== Homo sapiens PLK1 Serine/threonine-protein kinase PLK1 [P53350] (entries 1 to 296 of 593) ==

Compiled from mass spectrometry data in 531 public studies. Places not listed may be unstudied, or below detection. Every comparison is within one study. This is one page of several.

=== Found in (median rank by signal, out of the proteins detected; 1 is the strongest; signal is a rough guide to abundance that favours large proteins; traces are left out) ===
BE(2)-C cells — rank 180 of 7400 (1 study)
MEG-01 cells — rank 180 of 7400 (1 study)
1321N1 cells — rank 810 of 11000 (1 study)
HAP1 cells — rank 980 of 7000 (12 studies, middle half 770 to 1200)
embryonic stem cells — rank 1300 of 7100 (6 studies, 1100 to 2100)
U1 cells (Homo sapiens with Human immunodeficiency virus 1) — rank 1300 of 6400 (1 study)
D283 Med cells — rank 1700 of 9600 (1 study)
induced pluripotent stem cells — rank 1500 of 7300 (18 studies, middle half 1300 to 1900)
SNU-C5 cells (Homo sapiens with Escherichia coli) — rank 1700 of 9100 (1 study)
HUVEC-CS cells — rank 1400 of 5900 (1 study)
skeletal muscle fibers — rank 1000 of 3200 (1 study)
SNU-C5 cells — rank 1700 of 8000 (1 study)
OV81.2 cells — rank 1700 of 7200 (1 study)
K562 cells — rank 1600 of 6200 (19 studies, middle half 1100 to 2400)
1BR3-hTERT cells — rank 1800 of 7400 (1 study)
A673 cells — rank 1600 of 5900 (2 studies, 1200 to 2000)
MD55A3 cells — rank 1900 of 7700 (1 study)
HCCLM3 cells — rank 1700 of 5800 (1 study)
stem cell-derived cerebral organoids — rank 1600 of 5600 (1 study)
iPSC-derived cardiomyocyte differentiation culture — rank 1400 of 4400 (1 study)
NALM-6 cells — rank 2000 of 8100 (1 study)
cancer cell lines — rank 1900 of 6900 (2 studies, 1800 to 2000)
melanoma cells — rank 1900 of 7400 (1 study)
HL-60 cells — rank 1700 of 5500 (4 studies, 690 to 3200)
BT-20 cells — rank 2000 of 8100 (1 study)
Flp-In T-REx 293 cells — rank 2100 of 8300 (1 study)
KM12SM cells — rank 1900 of 6700 (1 study)
cancer-associated fibroblasts — rank 1800 of 6400 (1 study)
Hep3B2.1-7 cells — rank 1900 of 6600 (1 study)
HT-1080 cells — rank 2100 of 8200 (3 studies, 1800 to 2900)
iPSC-derived macrophages — rank 2200 of 9100 (1 study)
TIG-3 cells — rank 1900 of 6700 (1 study)
OV231 cells — rank 2000 of 7200 (1 study)
KBM-7 cells — rank 2100 of 7500 (1 study)
A549 cells (Homo sapiens with Simian adenovirus Y25 with Severe acute respiratory syndrome coronavirus 2) — rank 1900 of 6400 (1 study)
A375 cells — rank 1900 of 6500 (6 studies, 1700 to 4000)
SF188 cells — rank 1300 of 2800 (1 study)
giant cell tumor of bone cells — rank 2000 of 7000 (1 study)
iPSC-derived neurons — rank 1900 of 6300 (2 studies, 1800 to 2100)
U937 cells — rank 1800 of 5400 (6 studies, 1200 to 2300)
OVCAR-8 cells — rank 2000 of 6300 (2 studies, 1500 to 2400)
naive pluripotent stem cells — rank 1600 of 4300 (1 study)
glioblastoma cells — rank 2100 of 7200 (1 study)
Flp-In 293 cells — rank 2200 of 7700 (1 study)
ChiPS4 cells — rank 1600 of 3900 (1 study)
trophectoderm-like cells — rank 2400 of 8600 (1 study)
K029A cells — rank 2100 of 6600 (1 study)
MOLM-13 cells — rank 2200 of 6600 (2 studies, 1300 to 3000)
SNU-423 cells — rank 2200 of 6600 (1 study)
293T cells — rank 2300 of 7600 (1 study)
H9 embryonic stem cells — rank 1800 of 4600 (1 study)
BLM cells — rank 2300 of 7700 (1 study)
iPS cells — rank 1700 of 3800 (4 studies, 1300 to 1800)
Calu-3 cells (Homo sapiens with Severe acute respiratory syndrome coronavirus 2) — rank 2300 of 7400 (3 studies, 2000 to 4000)
293T cells (Homo sapiens with Severe acute respiratory syndrome coronavirus 2) — rank 2300 of 7600 (1 study)
T-REx-293 cells — rank 2300 of 7100 (2 studies, 1800 to 2800)
urothelial cells (Homo sapiens with BK polyomavirus) — rank 2400 of 7500 (1 study)
ovarian clear cell carcinoma cells — rank 2200 of 6100 (1 study)
renal proximal tubular epithelial cells (Homo sapiens with BK polyomavirus) — rank 2400 of 7500 (1 study)
osteosarcoma cells — rank 2300 of 7100 (1 study)
MDA-MB-468 cells — rank 2600 of 8800 (2 studies, 2100 to 3100)
SKM-1 cells — rank 2200 of 6000 (1 study)
KM12 cells — rank 2100 of 5500 (2 studies, 1400 to 2700)
SU.86.86 cells — rank 2500 of 7900 (1 study)
Caco-2 cells — rank 2000 of 5100 (2 studies, 1700 to 2300)
KG-1 cells — rank 2200 of 6000 (1 study)
U2OS cells — rank 2300 of 6400 (15 studies, middle half 2000 to 3200)
OECM-1 cells — rank 2300 of 6700 (1 study)
Caco-2 cells (Homo sapiens with Severe acute respiratory syndrome coronavirus 2) — rank 2500 of 7400 (1 study)
NT2-D1 cells — rank 2000 of 4800 (1 study)
HMC3 cells — rank 2600 of 8100 (2 studies, 2400 to 2800)
Ishikawa cells — rank 2400 of 6800 (1 study)
KYSE-270 cells — rank 2600 of 8300 (1 study)
T-ALL cells — rank 2500 of 7500 (1 study)
urothelial cells — rank 2600 of 7500 (1 study)
Huh7 cells (Homo sapiens with Severe acute respiratory syndrome coronavirus 2) — rank 2600 of 7600 (1 study)
pluripotent stem cells — rank 2200 of 5600 (1 study)
GAMG cells — rank 2500 of 7000 (2 studies, 1500 to 3500)
MIA PaCa-2 cells — rank 2300 of 6100 (7 studies, 1600 to 4200)
Jurkat cells — rank 2500 of 7000 (10 studies, middle half 2100 to 2900)
oocytes — rank 1300 of 1900 (1 study)
PEO1 cells — rank 2400 of 6300 (1 study)
tumor pericytes — rank 2300 of 5600 (1 study)
HCT116 cells — rank 2500 of 6700 (18 studies, middle half 2100 to 3000)
OVCAR-3 cells — rank 2800 of 8700 (2 studies, 2400 to 3200)
iPSC-derived cardiomyocytes — rank 2900 of 8600 (2 studies, 2800 to 3000)
blastocyst — rank 2300 of 5800 (1 study)
SEM cells — rank 2800 of 8100 (1 study)
C-28/I2 cells — rank 1900 of 3800 (1 study)
AsPC-1 cells — rank 2600 of 6700 (1 study)
Mast97 cells — rank 3000 of 8700 (1 study)
Huh7 cells (Homo sapiens with SARS coronavirus) — rank 2500 of 6500 (1 study)
SKOV3-IP1 cells — rank 2500 of 6300 (1 study)
HEK293T cells — rank 2500 of 6000 (30 studies, middle half 1500 to 3100)
MAST109 cells — rank 3000 of 8700 (1 study)
OCI-AML5 cells — rank 2500 of 5900 (1 study)
HEK293 cells — rank 2700 of 6800 (36 studies, middle half 2200 to 3300)
MFM223 and MDA-MB-231 cells — rank 2700 of 6900 (1 study)
GP2d cells — rank 2500 of 6200 (1 study)
SK-N-BE(2) cells (Homo sapiens with Human alphaherpesvirus 3) — rank 2400 of 5600 (1 study)
2-cell embryo — rank 2500 of 6100 (1 study)
germinal vesicle oocytes — rank 2500 of 6000 (1 study)
HepG2 cells — rank 2700 of 7000 (14 studies, middle half 2200 to 3000)
NCI-H1975 cells — rank 2900 of 7900 (1 study)
bone marrow stromal stem cells — rank 2000 of 3700 (1 study)
renal proximal tubular epithelial cells — rank 2800 of 7500 (1 study)
KM12C cells — rank 2700 of 6800 (1 study)
AC16 cells — rank 2700 of 6500 (2 studies, 1700 to 3600)
OCI-Ly1 cells — rank 2900 of 7900 (1 study)
A549-hACE2 cells (Homo sapiens with Severe acute respiratory syndrome coronavirus 2) — rank 2700 of 6700 (1 study)
WPMY-1 cells — rank 1800 of 3100 (1 study)
A549 cells — rank 2800 of 7100 (16 studies, middle half 1800 to 3600)
cultured cancer cells — rank 3100 of 8300 (1 study)
Ramos cells — rank 2700 of 6600 (3 studies, 610 to 3500)
LS180 cells — rank 3500 of 11000 (1 study)
Ewing sarcoma cells — rank 2900 of 7300 (1 study)
UT-7 cells — rank 2600 of 5900 (1 study)
MO3.13 cells — rank 1900 of 3200 (1 study)
embryoid bodies — rank 2900 of 7200 (1 study)
A549-hACE2 cells — rank 2800 of 6700 (1 study)
SW1990 cells — rank 2900 of 7000 (1 study)
A1847 cells — rank 2300 of 4400 (1 study)
PEER cells — rank 2000 of 3400 (1 study)
HEK293 Flp-In cells — rank 3200 of 8400 (1 study)
lymphoma cell lines — rank 3300 of 9100 (1 study)
BJ-5ta cells — rank 2800 of 6400 (1 study)
HaCaT cells — rank 3200 of 8400 (3 studies, 3100 to 3300)
CD8+ CAR-T cells — rank 2800 of 6400 (1 study)
pancreatic cancer cells — rank 2900 of 7000 (2 studies, 2900 to 3000)
gastric cancer cell lines — rank 3000 of 7500 (1 study)
THP-1 cells — rank 2700 of 6000 (6 studies, 1000 to 3700)
Calu-3 cells — rank 3000 of 7400 (2 studies, 2200 to 3900)
HEL cells — rank 2600 of 5500 (1 study)
IMR-90 cells — rank 3100 of 7500 (1 study)
glioma stem cells — rank 3300 of 8500 (2 studies, 2400 to 4200)
hematopoietic stem cells — rank 2100 of 3500 (1 study)
SK-MEL-2 cells — rank 2900 of 6600 (1 study)
OE33 cells — rank 2700 of 5500 (1 study)
fibroblasts (Homo sapiens with Human betaherpesvirus 5) — rank 3000 of 6900 (1 study)
Panc-1 cells — rank 2900 of 6600 (5 studies, 1800 to 3400)
UM-UC-3 cells — rank 2600 of 5200 (1 study)
NB4 cells — rank 2800 of 6000 (1 study)
OCI-AML2 cells — rank 2800 of 6100 (1 study)
HCT-15 cells — rank 2700 of 5400 (1 study)
MCF-7 cells — rank 3100 of 7200 (13 studies, middle half 2600 to 3700)
cervical squamous cell carcinoma cells — rank 2900 of 6300 (1 study)
H4 cells — rank 2600 of 5100 (1 study)
MRC-5 cells — rank 2200 of 3500 (1 study)
AC16 cells (Homo sapiens with Severe acute respiratory syndrome coronavirus 2) — rank 2400 of 4400 (1 study)
pelvis — rank 2700 of 5400 (1 study)
LS174T cells — rank 2900 of 6000 (1 study)
SK-MEL-147 cells — rank 3300 of 8000 (1 study)
H460 cells — rank 3000 of 6500 (1 study)
U-87 MG cells — rank 3200 of 7400 (3 studies, 1100 to 3600)
Huh7 cells — rank 3200 of 7500 (8 studies, middle half 2700 to 3900)
HT-29 cells — rank 3200 of 7500 (5 studies, 1600 to 4300)
MOLT-4 cells — rank 2900 of 6100 (1 study)
TEX cells — rank 3100 of 6800 (1 study)
HPAC cells — rank 3000 of 6100 (1 study)
low-grade serous ovarian cancer cells — rank 2200 of 3400 (1 study)
Hs 578T cells — rank 2900 of 5600 (2 studies, 2600 to 3200)
SET-2 cells — rank 2900 of 5900 (1 study)
SH-SY5Y cells — rank 3500 of 8400 (7 studies, 550 to 4500)
cultured breast cell line — rank 3200 of 6900 (1 study)
JJN-3 cells — rank 3500 of 8400 (1 study)
SK-MEL-28 cells — rank 4000 of 11000 (1 study)
BT-474 cells — rank 3400 of 8000 (2 studies, 3200 to 3700)
SD-1 cells — rank 2900 of 5700 (1 study)
vertebra — rank 2900 of 5700 (1 study)
PLB-985 cells — rank 3000 of 5900 (1 study)
LPS141 cells — rank 3200 of 6600 (1 study)
MCF10A cells — rank 3600 of 8400 (2 studies, 3100 to 4000)
SUM159PT cells — rank 3000 of 6000 (4 studies, 1600 to 4300)
RPMI-8226 cells — rank 3100 of 6200 (2 studies, 2300 to 3900)
SIG-M5 cells — rank 3000 of 5800 (1 study)
ES-2 cells — rank 2700 of 4800 (1 study)
neural stem cells — rank 3600 of 8400 (2 studies, 3500 to 3700)
Merkel cell carcinoma xenograft tumor (Homo sapiens with Mus musculus) — rank 4100 of 11000 (1 study)
SW620 cells — rank 3200 of 6800 (3 studies, 2300 to 3400)
RKO cells — rank 3000 of 5900 (7 studies, 1100 to 4000)
bone marrow mesenchymal stem cells — rank 3300 of 7100 (1 study)
PL-21 cells — rank 3000 of 5700 (1 study)
HEL92.1.7 cells — rank 3100 of 5800 (1 study)
neural progenitor cells — rank 3500 of 7500 (2 studies, 2900 to 4100)
Mono-Mac-6 cells — rank 3100 of 6000 (1 study)
SW480 cells — rank 3400 of 6900 (7 studies, 2000 to 4800)
fibroblasts — rank 3500 of 7300 (3 studies, 2400 to 4500)
A2780 cells — rank 3500 of 7600 (2 studies, 2600 to 4500)
NCI-H1568 cells — rank 3400 of 7200 (1 study)
DKFZ-BT66 cells — rank 3100 of 5700 (1 study)
MM6 cells — rank 3100 of 5900 (1 study)
colon cancer cells — rank 3200 of 6100 (1 study)
EA.hy926 cells — rank 3700 of 7900 (2 studies, 2900 to 4400)
KG-1a cells — rank 3200 of 6000 (1 study)
SaOS-2 cells — rank 3500 of 7000 (1 study)
A549-ACE2 cells — rank 3100 of 5700 (3 studies, 2200 to 3400)
OCI-AML3 cells — rank 3200 of 6000 (1 study)
SCaBER cells — rank 3100 of 5400 (1 study)
HepAD38 cells — rank 2800 of 4400 (1 study)
MV4-11 cells — rank 3100 of 5500 (4 studies, 2300 to 4100)
skull — rank 3000 of 5100 (1 study)
MM.1S cells — rank 3500 of 6900 (4 studies, 2700 to 4700)
CD4+ T cells — rank 3700 of 7700 (2 studies, 2300 to 5100)
T47D cells — rank 3200 of 5900 (3 studies, 2400 to 3900)
BT-549 cells — rank 3600 of 7200 (2 studies, 2800 to 4400)
NB1 cells — rank 3900 of 8300 (2 studies, 3700 to 4000)
CHME3 cells — rank 2600 of 3800 (1 study)
MDA-MB-231 cells — rank 3300 of 6000 (18 studies, middle half 2300 to 3900)
hESC-derived organoids — rank 3600 of 7200 (1 study)
RC-K8 cells — rank 3800 of 7800 (1 study)
JeKo-1 cells — rank 3200 of 5500 (1 study)
Burkitt lymphoma tumor — rank 3000 of 4900 (1 study)
RPTEC/TERT1 cells — rank 2800 of 4000 (1 study)
Huh7 cells (Homo sapiens with MERS coronavirus) — rank 3600 of 6900 (1 study)
DU145 cells — rank 3400 of 6200 (2 studies, 3100 to 3800)
T cells — rank 3100 of 4900 (2 studies, 2400 to 3700)
A549-ACE2 cells (Homo sapiens with Severe acute respiratory syndrome coronavirus 2) — rank 3300 of 5700 (3 studies, 2800 to 3700)
LS1034 cells — rank 3900 of 7900 (1 study)
22Rv1 cells — rank 3400 of 6000 (3 studies, 2200 to 4000)
KCNR cells — rank 4200 of 8700 (1 study)
DLD-1 cells — rank 4300 of 9300 (2 studies, 4100 to 4500)
LX-2 cells — rank 3800 of 7300 (2 studies, 2900 to 4700)
MelJuSo cells — rank 3600 of 6700 (1 study)
HaCaT cells (Homo sapiens with Human alphaherpesvirus 1) — rank 3400 of 5800 (1 study)
SW1463 cells — rank 4200 of 8600 (1 study)
A431 cells — rank 4100 of 8000 (2 studies, 3300 to 4900)
CD4+ CAR-T cells — rank 3300 of 5100 (1 study)
osteoblasts — rank 3900 of 7100 (1 study)
TT cells — rank 4200 of 8100 (1 study)
EGI-1 cells — rank 3500 of 5800 (1 study)
COR-L24 cells — rank 4300 of 8500 (1 study)
A549 cells (Homo sapiens with Human adenovirus C serotype 5) — rank 3500 of 5600 (1 study)
A375R cells — rank 3500 of 5600 (1 study)
A549-ACE2 cells (Homo sapiens with Severe acute respiratory syndrome-related coronavirus) — rank 3600 of 5700 (1 study)
THP-1 cells (Homo sapiens with Semliki Forest virus) — rank 3300 of 4900 (1 study)
DAOY cells — rank 4000 of 7000 (1 study)
LNCaP cells — rank 3800 of 6500 (4 studies, 2400 to 4900)
NCI-H2030 cells — rank 3600 of 5600 (2 studies, 3000 to 4100)
OPM-2 cells — rank 4300 of 8100 (1 study)
MEL202 R625G-DEG cells — rank 4300 of 7900 (1 study)
ML-2 cells — rank 3700 of 5800 (1 study)
SK-N-BE(2) cells — rank 3900 of 6600 (2 studies, 3100 to 4800)
Ewing sarcoma xenograft tumors (Homo sapiens with Mus musculus) — rank 3600 of 5600 (1 study)
H441 cells — rank 4300 of 7700 (2 studies, 3600 to 5000)
DKFZ-BT40 cells — rank 3700 of 5600 (1 study)
PSN1 cells — rank 4600 of 8900 (1 study)
prostate cancer cells — rank 4800 of 9600 (1 study)
iPSC-derived astrocytes (Homo sapiens with JC polyomavirus) — rank 4300 of 7600 (1 study)
RS4;11 cells — rank 3800 of 5800 (1 study)
EOL-1 cells — rank 3800 of 5900 (1 study)
LM2 cells — rank 4300 of 7400 (1 study)
PNT1A cells — rank 3600 of 5300 (1 study)
LM3 cells — rank 3600 of 5300 (1 study)
QBI-293 cells — rank 4200 of 7000 (1 study)
Panc 10.05 cells — rank 3700 of 5500 (1 study)
NCI-H660 cells — rank 4900 of 9500 (1 study)
A-498 cells — rank 4300 of 7400 (1 study)
A549 cells (Homo sapiens with Influenza A virus) — rank 4700 of 8800 (2 studies, 3400 to 6100)
foreskin fibroblasts — rank 4300 of 7200 (1 study)
WM239A cells — rank 4300 of 7200 (1 study)
HFFF2 cells (Homo sapiens with Human betaherpesvirus 5) — rank 4300 of 6800 (1 study)
PC-3 cells — rank 4400 of 7200 (6 studies, 1600 to 5500)
colon organoids — rank 4500 of 7500 (1 study)
cholangiocytes — rank 4500 of 7500 (1 study)
NCI-H929 cells — rank 4800 of 8500 (1 study)
HMy2.C1R cells — rank 4700 of 7700 (1 study)
fibroblasts (Homo sapiens with Murine respirovirus) — rank 4500 of 7300 (1 study)
iPSC-derived cardiac cells — rank 4400 of 6800 (1 study)
LP-1 cells — rank 4800 of 8100 (1 study)
MCF7 and T47D cells — rank 4600 of 7400 (1 study)
N/TERT-1 keratinocytes — rank 4500 of 6900 (1 study)
brain endothelial cells — rank 5200 of 8500 (1 study)
LNCaP AI cells — rank 4700 of 6700 (1 study)
ovarian tumor — rank 4900 of 7300 (1 study)
placenta barrier model — rank 5000 of 7200 (1 study)
aortic endothelial cells — rank 5600 of 8600 (1 study)

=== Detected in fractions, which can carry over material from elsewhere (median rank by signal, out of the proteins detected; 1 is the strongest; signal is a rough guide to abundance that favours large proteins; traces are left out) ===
culture medium, virions (Mason-Pfizer monkey virus with Homo sapiens) — rank 31 of 140 (1 study)
MOLM-14 cells, extracellular vesicles — rank 280 of 2800 (1 study)
Jurkat cells, extracellular vesicles — rank 360 of 4600 (1 study)
HAP1 cells, nucleus — rank 300 of 2400 (1 study)
K562 cells, lysosomes — rank 440 of 3700 (1 study)
K562 cells, NP-40-soluble fraction — rank 570 of 5400 (1 study)
KE-37 cells, centrosomes — rank 440 of 3000 (1 study)
K562 cells, lysosomal insoluble fraction — rank 520 of 3600 (1 study)
Huh7 cells, nucleus — rank 590 of 4200 (1 study)
KBM-7 cells, chromatin — rank 570 of 3200 (1 study)
virions (Zaire ebolavirus with Homo sapiens) — rank 660 of 3300 (1 study)
HEK293T cells, lysosomes — rank 710 of 2600 (1 study)
HEK293 cells, chromatin — rank 1000 of 4500 (1 study)
fibroblasts, organelles (Homo sapiens with Murine respirovirus) — rank 1200 of 6700 (1 study)
fibroblasts, organelles — rank 1200 of 6700 (1 study)
H1299 cells, nuclear inclusions — rank 920 of 3300 (1 study)
IMR-90 cells, insoluble fraction — rank 1400 of 7300 (1 study)
fibroblasts, nucleus (Homo sapiens with Murine respirovirus) — rank 1500 of 6600 (1 study)
RPE1 cells, chromatin — rank 1200 of 4600 (1 study)
fibroblasts, nucleus — rank 1700 of 6600 (1 study)